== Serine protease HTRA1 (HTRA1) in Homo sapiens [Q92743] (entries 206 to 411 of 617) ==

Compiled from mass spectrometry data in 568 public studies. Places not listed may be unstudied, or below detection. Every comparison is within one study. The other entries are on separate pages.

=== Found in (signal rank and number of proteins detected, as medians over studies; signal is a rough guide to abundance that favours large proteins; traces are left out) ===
muscle-tendon tissue; rank 1600 of 3000 (1 study)
foreskin fibroblasts; rank 2500 of 7200 (1 study)
myoblasts; rank 1300 of 2000 (1 study)
decidua; rank 1300 of 1900 (1 study)
UM-UC-3 cells; rank 1700 of 3100 (1 study)
brain; rank 2300 of 5700 (2 studies, 1600 to 2900)
HFFF-TERT fibroblasts (Homo sapiens with Human betaherpesvirus 5); rank 2500 of 7000 (2 studies, 1300 to 3800)
HGEK-16 gingival keratinocytes (Homo sapiens with Aggregatibacter actinomycetemcomitans); rank 1700 of 3300 (1 study)
olfactory mucosa; rank 1700 of 3300 (1 study)
adrenal medulla; rank 1500 of 2400 (1 study)
placenta; rank 1400 of 2000 (2 studies, 970 to 1800)
bone marrow mesenchymal stromal cells; rank 2100 of 4800 (2 studies, 1500 to 2800)
myotubes; rank 1500 of 2500 (3 studies, 1300 to 1800)
intestinal epithelial cell monolayers; rank 2300 of 5500 (1 study)
white matter; rank 2600 of 6900 (1 study)
melanoma tumor; rank 1600 of 2700 (1 study)
HGEK-16 gingival keratinocytes (Homo sapiens with Aggregatibacter aphrophilus with Aggregatibacter actinomycetemcomitans); rank 1800 of 3300 (1 study)
substantia nigra; rank 2300 of 5200 (1 study)
colon organoids; rank 1500 of 2200 (1 study)
Merkel cell carcinoma xenograft tumor (Homo sapiens with Mus musculus); rank 3300 of 11000 (1 study)
middle temporal gyrus; rank 1800 of 3200 (1 study)
lung tumor; rank 2100 of 4100 (4 studies, 1500 to 2500)
fibroblasts (Homo sapiens with Human betaherpesvirus 5); rank 2700 of 6900 (1 study)
pleura; rank 2400 of 5500 (1 study)
NCI-H1975 cells; rank 1800 of 3000 (1 study)
embryoid bodies; rank 3100 of 9000 (1 study)
aortic smooth muscle cells; rank 2400 of 5300 (1 study)
thyroid gland; rank 2200 of 4100 (2 studies, 1600 to 2700)
HMEC-1 cells; rank 1900 of 3300 (1 study)
synovial fibroblasts; rank 1900 of 3200 (2 studies, 190 to 3600)
cerebral cortex; rank 2500 of 5600 (3 studies, 2100 to 3500)
telencephalic organoids; rank 2600 of 5900 (1 study)
iPSC-derived dopaminergic neurons; rank 3200 of 8800 (1 study)
differentiated neurons; rank 2000 of 3200 (1 study)
placenta barrier model; rank 2900 of 7000 (1 study)
dermal lymphatic endothelial cells; rank 2400 of 4600 (1 study)
HGEK-16 gingival keratinocytes (Homo sapiens with Aggregatibacter aphrophilus); rank 2000 of 3300 (1 study)
sensorimotor cortex; rank 2000 of 3200 (1 study)
A549 cells (Homo sapiens with Influenza A virus); rank 2400 of 4600 (1 study)
prefrontal cortex; rank 3200 of 8500 (1 study)
MRC-5 cells (Homo sapiens with Simian adenovirus Y25 with Severe acute respiratory syndrome coronavirus 2); rank 2700 of 5900 (1 study)
RPE1 cells; rank 2000 of 3000 (1 study)
oral squamous cell carcinoma; rank 2400 of 4600 (1 study)
A549 cells; rank 2800 of 6200 (9 studies, middle half 2500 to 3500)
HFFF2 cells (Homo sapiens with Human betaherpesvirus 5); rank 3000 of 6800 (1 study)
pancreatic duct-like organoids; rank 2300 of 3900 (1 study)
dermal microvascular endothelial cells; rank 3000 of 6500 (1 study)
fibroblasts; rank 3000 of 6800 (5 studies, 1700 to 4800)
PC-3 cells; rank 2800 of 5500 (2 studies, 2400 to 3100)
UPMM2 cells; rank 2100 of 3000 (1 study)
patient-derived tumoroids; rank 3100 of 6600 (1 study)
SUM159PT cells; rank 3000 of 6200 (2 studies, 1800 to 4200)
COR-L24 cells; rank 3500 of 8500 (1 study)
head and neck squamous cell carcinoma tumor; rank 3600 of 9200 (1 study)
ovarian carcinoma; rank 2500 of 4400 (1 study)
kidney; rank 2800 of 5400 (2 studies, 2500 to 3200)
BJ-5ta cells; rank 3100 of 6400 (1 study)
Caco-2 cells (Homo sapiens with Severe acute respiratory syndrome coronavirus 2); rank 2800 of 5200 (1 study)
perirhinal cortex; rank 2700 of 4900 (1 study)
iPSC-derived neural cells; rank 3600 of 8300 (1 study)
HPAC cells; rank 3100 of 6100 (1 study)
CA1 region of hippocampus; rank 2900 of 5300 (1 study)
pluripotent stem cell-derived neurons; rank 2600 of 4100 (1 study)
melanoma; rank 3200 of 6100 (2 studies, 2500 to 3900)
brainstem; rank 2600 of 4000 (1 study)
jejunal mucosa; rank 3300 of 6400 (1 study)
hippocampus; rank 2800 of 4700 (2 studies, 2600 to 3000)
HFF-1 cells; rank 3000 of 5400 (3 studies, 430 to 3500)
Ishikawa cells; rank 3400 of 6800 (1 study)
SW620 cells; rank 3500 of 7200 (1 study)
entorhinal cortex; rank 2900 of 4800 (1 study)
temporal cortex; rank 3100 of 5300 (1 study)
enteroids; rank 3400 of 6300 (1 study)
A375 cells; rank 3100 of 5200 (3 studies, 1100 to 6200)
interventricular septum; rank 3200 of 5400 (1 study)
iPSC-derived neuronal cells; rank 3800 of 7600 (1 study)
colorectal tumor; rank 4400 of 10000 (1 study)
HT-1080 cells; rank 4100 of 8900 (1 study)
choroid plexus organoids; rank 3600 of 6300 (1 study)
myocardium; rank 3500 of 6000 (1 study)
Hs 578T cells; rank 3400 of 5800 (1 study)
left atrium; rank 3300 of 5300 (1 study)
U251 cells; rank 3300 of 5400 (1 study)
skin organoid epidermis; rank 3800 of 7100 (1 study)
proximal tubular epithelial cells; rank 3700 of 6400 (1 study)
ovarian tumor; rank 4100 of 7300 (3 studies, 3100 to 4500)
embryonic stem cells; rank 4500 of 9000 (1 study)
kidney tubulointerstitium; rank 3900 of 6800 (1 study)
medulloblastoma; rank 4300 of 8200 (1 study)
medulloblastoma tumor; rank 4400 of 8300 (1 study)
HFF-1 cells (Homo sapiens with Human betaherpesvirus 5); rank 3400 of 5100 (1 study)
hepatic stellate cells; rank 4000 of 6400 (1 study)
SH-SY5Y cells; rank 4400 of 7800 (2 studies, 3900 to 4800)
MCF10A cells; rank 4300 of 7400 (3 studies, 650 to 5100)
organotypic epidermis; rank 4200 of 6700 (1 study)
iPSC-derived neurons; rank 4200 of 6800 (2 studies, 3900 to 4600)
MIA PaCa-2 cells; rank 4300 of 7000 (1 study)
GSC456 glioblastoma stem cells; rank 4300 of 7000 (1 study)
pancreatic neuroendocrine neoplasm; rank 4300 of 7000 (1 study)
U2OS cells; rank 4300 of 6600 (2 studies, 2800 to 5800)
jejunal enteroids; rank 4400 of 6700 (1 study)
exocrine pancreas parenchyma; rank 4100 of 5900 (1 study)
fibroblasts (Homo sapiens with Murine respirovirus); rank 4700 of 7300 (1 study)
TIG-3 cells; rank 4600 of 6700 (1 study)
osteosarcoma cells; rank 4800 of 7100 (1 study)
ARPE-19 cells; rank 5300 of 8300 (1 study)
KYSE-270 cells; rank 5500 of 8300 (1 study)
SK-MEL-28 cells; rank 7100 of 11000 (1 study)

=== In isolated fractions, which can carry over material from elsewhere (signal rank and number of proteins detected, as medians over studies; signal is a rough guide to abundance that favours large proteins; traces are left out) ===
UM-UC-3 cells, extracellular matrix; rank 9 of 650 (1 study)
T24 cells, extracellular matrix; rank 13 of 880 (1 study)
iPSC-derived cardiac fibroblast matrix, decellularized extracellular matrix; rank 40 of 5700 (1 study)
aorta, heparin cation exchange peak; rank 23 of 1900 (1 study)
HPDE6-C7 cells, cell-derived extracellular matrix; rank 19 of 570 (1 study)
dermal fibroblasts, extracellular matrix; rank 30 of 1400 (1 study)
placental mesenchymal stromal cells, extracellular vesicles; rank 28 of 880 (1 study)
iPSC-derived astrocytes, culture medium; rank 58 of 3100 (1 study)
J82 cells, extracellular matrix; rank 27 of 430 (1 study)
ASC52telo cells, extracellular vesicles; rank 80 of 3700 (1 study)
engineered vascular tissue, ECM-enriched extract (guanidine); rank 120 of 7800 (1 study)
dermal fibroblasts, culture medium; rank 66 of 1500 (2 studies, 46 to 86)
colorectal cancer organoids, culture medium; rank 110 of 3700 (1 study)
breast fibroblasts, extracellular vesicles; rank 62 of 1100 (1 study)
adipose-derived mesenchymal stromal cells, culture medium; rank 60 of 860 (3 studies, 53 to 83)
aorta, whole extract; rank 73 of 1200 (1 study)
myotubes, culture medium; rank 100 of 2500 (1 study)
cerebral organoids, extracellular vesicles; rank 76 of 1300 (1 study)
U-87 MG cells, extracellular vesicles; rank 33 of 210 (1 study)
brain microvascular endothelial cells, extracellular vesicles; rank 110 of 2200 (2 studies, 98 to 120)
iPSC-derived astrocytes, extracellular vesicles; rank 150 of 3600 (1 study)
HBEC3-KT cells, culture medium; rank 52 of 460 (1 study)
HUVEC, culture medium; rank 140 of 3100 (1 study)
adipocytes, culture medium; rank 100 of 1600 (1 study)
SUIT-2 cells, culture medium; rank 120 of 1900 (1 study)
RPE-1 cells, cell-derived extracellular matrix; rank 98 of 1200 (1 study)
stem cells from human exfoliated deciduous teeth, culture medium; rank 130 of 2100 (1 study)
vascular smooth muscle cells, extracellular vesicles; rank 190 of 3900 (1 study)
N/TERT keratinocytes, cell surface; rank 170 of 2800 (1 study)
aorta, anion exchange early peak; rank 110 of 1200 (1 study)
musculoskeletal amyloidoma, Congo red-positive regions; rank 53 of 260 (1 study)
cardiac progenitor cells, extracellular vesicles; rank 110 of 960 (2 studies, 39 to 180)
palmar fascia, decellularized extracellular matrix; rank 76 of 430 (1 study)
iPSC-derived astrocytes, extracellular vesicles (Homo sapiens with JC polyomavirus); rank 220 of 3600 (1 study)
RPE-1 cells, culture medium; rank 62 of 270 (2 studies, 36 to 88)
dental pulp stem cells, culture medium; rank 180 of 2300 (1 study)
lung, extracellular matrix; rank 69 of 320 (1 study)
adipose-derived stem cells, culture medium; rank 100 of 700 (1 study)
carotid atherosclerotic plaque, extracellular vesicles; rank 120 of 980 (2 studies, 100 to 140)
aorta, anion exchange late peak; rank 140 of 1200 (1 study)
HBEC34-KT cells, culture medium; rank 150 of 1400 (1 study)
N/TERT keratinocytes, culture medium; rank 120 of 740 (1 study)
786-O cells, extracellular vesicles; rank 120 of 690 (1 study)
aortic valve, core matrisome extract; rank 120 of 740 (1 study)
blood vessel organoids, secretome; rank 100 of 510 (1 study)
hTERT-RPE1 cells, culture medium; rank 110 of 540 (1 study)
iPSC-derived cardiomyocytes, culture medium; rank 180 of 1500 (1 study)
amniotic mesenchymal stem cells, culture medium; rank 140 of 970 (1 study)
skin fibroblasts, extracellular vesicles; rank 110 of 520 (1 study)
osteochondral explant culture medium, culture medium; rank 100 of 450 (1 study)
keratinocytes, culture medium; rank 180 of 1400 (2 studies, 160 to 200)
MDA-MB-231 cells, culture medium; rank 250 of 2700 (3 studies, 210 to 540)
salivary pellicle, 3-min pellicle; rank 91 of 350 (1 study)
articular cartilage explants, culture medium; rank 110 of 460 (1 study)
cerebrospinal fluid, extracellular vesicles; rank 180 of 1300 (1 study)
amniotic fluid, extracellular vesicles; rank 300 of 3400 (3 studies, 300 to 510)
lung, insoluble fraction; rank 200 of 1400 (1 study)
HS-5 cells, culture medium; rank 230 of 1900 (1 study)
bone marrow mesenchymal stromal cells, culture medium; rank 230 of 1900 (1 study)
HEK293T cells, culture medium; rank 220 of 1600 (1 study)
vascular smooth muscle cells, extracellular matrix; rank 120 of 480 (1 study)
keratinocytes, integrin adhesion complexes; rank 220 of 1500 (1 study)
cerebral cortex, microvessels; rank 440 of 6100 (1 study)
bone marrow mesenchymal stem cells, culture medium; rank 160 of 760 (2 studies, 130 to 180)
AsPC-1 cells, culture medium; rank 220 of 1300 (1 study)
BxPC-3 cells, culture medium; rank 320 of 2600 (1 study)
mesenchymal stromal cells, extracellular vesicles; rank 290 of 2200 (1 study)
A549 cells, culture medium; rank 340 of 2900 (2 studies, 270 to 420)
engineered vascular tissue, soluble extract; rank 600 of 8100 (1 study)
cancer-associated fibroblasts, culture medium; rank 320 of 2300 (2 studies, 120 to 530)
lung, extracellular vesicles; rank 290 of 1800 (1 study)
H1975 cells, culture medium; rank 240 of 1200 (1 study)
HCC4006 cells, culture medium; rank 210 of 850 (1 study)
LAPC-4 cells, extracellular vesicles; rank 530 of 5600 (1 study)
mesenchymal stem cells, culture medium; rank 220 of 950 (1 study)
MDA-MB-231 cells, extracellular vesicles; rank 230 of 850 (2 studies, 200 to 250)
pancreatic stellate cells, culture medium; rank 370 of 2100 (1 study)
pancreatic ductal adenocarcinoma cells, secretome; rank 450 of 3100 (1 study)
HEK293 cells, culture medium; rank 410 of 2500 (1 study)
MCF7 cells, extracellular vesicles; rank 370 of 1800 (2 studies, 110 to 620)
iPSC-derived motor neurons, synaptosomes; rank 500 of 3300 (1 study)
brain microvessels, microvessels; rank 360 of 1600 (1 study)
blood plasma, depleted of abundant proteins; rank 450 of 2600 (4 studies, 380 to 830)
frontal cortex, sarkosyl-insoluble fraction; rank 420 of 2100 (1 study)
skin, amyloid fibril extract; rank 390 of 1900 (1 study)
glioblastoma cells, culture medium; rank 450 of 2400 (1 study)
HIPEC cells, extracellular vesicles; rank 490 of 2200 (1 study)
cerebrospinal fluid, bead-enriched fraction; rank 400 of 1500 (1 study)
RL95-2 cells, extracellular vesicles; rank 390 of 1400 (1 study)
MIA PaCa-2 cells, culture medium; rank 540 of 2500 (3 studies, 310 to 570)
3D bone model, culture medium; rank 520 of 2300 (1 study)
pancreatic stellate cells, cell surface; rank 460 of 1800 (1 study)
pancreatic cancer cell lines, culture medium; rank 730 of 4100 (1 study)
HIPEC cells, extracellular vesicles (Homo sapiens with Human betaherpesvirus 5); rank 560 of 2300 (1 study)
HEK293T cells, extracellular vesicles; rank 770 of 4200 (1 study)
fibroblasts, organelles (Homo sapiens with Murine respirovirus); rank 970 of 6700 (1 study)
kidney organoids, extracellular matrix; rank 720 of 3500 (1 study)
PANC-1 cells, culture medium; rank 710 of 2800 (1 study)